# GBF1, Golgi brefeldin A resistant guanine nucleotide exchange factor 1 in Gallus gallus

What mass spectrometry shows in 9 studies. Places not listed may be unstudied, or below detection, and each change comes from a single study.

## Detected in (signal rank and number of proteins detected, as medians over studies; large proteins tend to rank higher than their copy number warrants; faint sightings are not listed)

• midbrain  no. 920 of 5800 (1 study)
• DT40 cells  no. 1500 of 5100 (2 studies, 1500 to 1600)
• bursa of Fabricius (Gallus gallus with Reticuloendotheliosis virus)  no. 1700 of 5600 (1 study)
• chondrogenic micromass culture  no. 2000 of 5900 (1 study)
• liver  no. 1900 of 5300 (1 study)
• embryonic fibroblasts  no. 1400 of 2300 (1 study)
• brain  no. 2700 of 6300 (1 study)

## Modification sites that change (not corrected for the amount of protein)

• S1778 phosphorylation (F1NGJ3): chicken embryos (blastoderm) | 4 h incubation at 37.8 °C vs diapause | 1.5x lower (n=3)